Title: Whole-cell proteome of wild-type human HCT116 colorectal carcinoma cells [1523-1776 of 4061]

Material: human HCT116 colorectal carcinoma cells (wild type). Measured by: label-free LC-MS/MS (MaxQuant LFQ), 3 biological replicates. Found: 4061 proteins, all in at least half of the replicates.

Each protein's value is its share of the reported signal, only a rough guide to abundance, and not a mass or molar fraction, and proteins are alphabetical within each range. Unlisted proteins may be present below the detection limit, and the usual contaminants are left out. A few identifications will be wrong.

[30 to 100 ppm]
symbol,protein_id
ACAA1,P09110
ACACA,Q13085
ACADM,P11310
ACOT9,Q9Y305
ACTR2,P61160
ADNP,Q9H2P0
AGPAT5,Q9NUQ2
AKR7A2,O43488
ALDH16A1,Q8IZ83
ANXA11,P50995
AP2A2,O94973
AP3B1,O00203
AP3D1,O14617
AP3M1,Q9Y2T2
APEH,P13798
APLP2,Q06481
ASMTL,O95671
BAIAP2L1,Q9UHR4
BLMH,Q13867
BPNT2,Q9NX62
C11orf54,Q9H0W9
CD2BP2,O95400
CDCP1,Q9H5V8
CDH1,P12830
CDK11B/CDK11A,P21127
CDKN2AIPNL,Q96HQ2
CDV3,Q9UKY7
CEBPZ,Q03701
CFAP20,Q9Y6A4
CLUH,O75153
COPG2,Q9UBF2
COQ9,O75208
COX4I1,P13073
COX6C,P09669
COX7A2L,O14548
CSNK2A2,P19784
CSTF3,Q12996
CTCF,P49711
CTSB,P07858
CTU2,Q2VPK5
CUL3,Q13618
DCTN2,Q13561
DDRGK1,Q96HY6
DDX10,Q13206
DHCR7,Q9UBM7
DHX8,Q14562
DIAPH1,O60610
DIDO1,Q9BTC0
DNAJA3,Q96EY1
DNAJB4,Q9UDY4
DRG1,Q9Y295
ECHS1,P30084
ECPAS,Q5VYK3
EIF2AK2,P19525
EIF5,P55010
ELOA,Q14241
ENO2,P09104
EPB41L2,O43491
EPS8,Q12929
EPS8L2,Q9H6S3
ERLIN1,O75477
FAU,P62861
FBXO2,Q9UK22
FKBP1A,P62942
FKBP5,Q13451
FTO,Q9C0B1
GATB,O75879
GBF1,Q92538
GCDH,Q92947
GEMIN4,P57678
GEMIN7,Q9H840
GFPT1,Q06210
GGH,Q92820
GIGYF2,Q6Y7W6
GM2A,P17900
GNPAT,O15228
GOLGB1,Q14789
GOLPH3,Q9H4A6
GORASP2,Q9H8Y8
GPS1,Q13098
GSN,P06396
GSPT1,P15170
GSTK1,Q9Y2Q3
GTF2F1,P35269
GTF2H4,Q92759
H1-4/H1-3,P10412
HCCS,P53701
HDAC1,Q13547
HDAC2,Q92769
HERC2,O95714
HLTF,Q14527
HM13,Q8TCT9
HMGCS1,Q01581
HSBP1,O75506
HSF1,Q00613
HSPBP1,Q9NZL4
HTRA2,O43464
IDH3G,P51553
IMP3,Q9NV31
INTS4,Q96HW7
IST1,P53990
ITGA2,P17301
ITGA3,P26006
ITPA,Q9BY32
LAMP1,P11279
LAMTOR1,Q6IAA8
LASP1,Q14847
LDLR,P01130
LGMN,Q99538
LIG1,P18858
LMF2,Q9BU23
LRWD1,Q9UFC0
LUC7L2,Q9Y383
M6PR,P20645
MAK16,Q9BXY0
MALT1,Q9UDY8
MAN1A1,P33908
MAP2K2,P36507
MAT2A,P31153
MBD3,O95983
MCAT,Q8IVS2
MED19,A0JLT2
MET,P08581
MINPP1,Q9UNW1
MLEC,Q14165
MRPL16,Q9NX20
MRPL2,Q5T653
MRPL40,Q9NQ50
MRPL44,Q9H9J2
MRPL50,Q8N5N7
MRPS17,Q9Y2R5
MRPS34,P82930
MSTO1,Q9BUK6
MT-ND1,P03886
MTOR,P42345
MYCBP,Q99417
MYL11,Q96A32
MYO6,Q9UM54
MYO9B,Q13459
NAB2,Q15742
NAE1,Q13564
NANS,Q9NR45
NCLN,Q969V3
NCOR2,Q9Y618
NDUFA12,Q9UI09
NDUFA2,O43678
NDUFB11,Q9NX14
NDUFB6,O95139
NDUFB9,Q9Y6M9
NDUFS6,O75380
NEDD8,Q15843
NELFCD,Q8IXH7
NHLRC2,Q8NBF2
NOL3,O60936
NOP16,Q9Y3C1
NOSIP,Q9Y314
NSUN2,Q08J23
NT5E,P21589
NUCB2,P80303
NUP153,P49790
NUP160,Q12769
NUP188,Q5SRE5
NUP214,P35658
NUP37,Q8NFH4
NUP98,P52948
ORC3,Q9UBD5
OSBP,P22059
OSBPL8,Q9BZF1
PAK2,Q13177
PARVA,Q9NVD7
PDCD4,Q53EL6
PDCD5,O14737
PDE12,Q6L8Q7
PDS5B,Q9NTI5
PDXDC1,Q6P996
PIGS,Q96S52
PLP2,Q04941
PLPBP,O94903
POGZ,Q7Z3K3
POLDIP3,Q9BY77
POLR1G,O15446
POLR2A,P24928
POLR2B,P30876
POLR2E,P19388
POLR2J/POLR2J2/POLR2J3,P52435
POP1,Q99575
PPIG,Q13427
PPL,O60437
PPME1,Q9Y570
PPP2R2A,P63151
PQBP1,O60828
PRKACA,P17612
PROCR,Q9UNN8
PRPF4,O43172
PSMB5,P28074
PSMG1,O95456
PUS7,Q96PZ0
RAB11FIP1,Q6WKZ4
RALY,Q9UKM9
RANBP3,Q9H6Z4
RDH10,Q8IZV5
RNASET2,O00584
RPL32,P62910
RPL37A,P61513
RWDD1,Q9H446
S100A13,Q99584
SAAL1,Q96ER3
SAMM50,Q9Y512
SCAF8,Q9UPN6
SDSL,Q96GA7
SEC11A,P67812
SH3PXD2B,A1X283
SHMT1,P34896
SLC25A24,Q6NUK1
SLC29A1,Q99808
SMARCA5,O60264
SMARCD2,Q92925
SMCHD1,A6NHR9
SMPD4,Q9NXE4
SPRYD4,Q8WW59
SRSF9,Q13242
STK24,Q9Y6E0
STT3A,P46977
STX7,O15400
SUPT6H,Q7KZ85
SUSD2,Q9UGT4
TBK1,Q9UHD2
TELO2,Q9Y4R8
THUMPD3,Q9BV44
TM9SF2,Q99805
TMEM214,Q6NUQ4
TNPO2,O14787
TP53BP1,Q12888
TRA2A,Q13595
TSR1,Q2NL82
TTC19,Q6DKK2
TUBA4A,P68366
TXNDC17,Q9BRA2
UBA3,Q8TBC4
UBA6,A0AVT1
UBE3A,Q05086
UHRF1,Q96T88
URB2,Q14146
UTP14A,Q9BVJ6
UTP15,Q8TED0
UTP20,O75691
UTP6,Q9NYH9
VMP1,Q96GC9
VPS4B,O75351
WDR75,Q8IWA0
XPNPEP3,Q9NQH7
XPOT,O43592
YAP1,P46937
ZNG1A/ZNG1B,Q9BRT8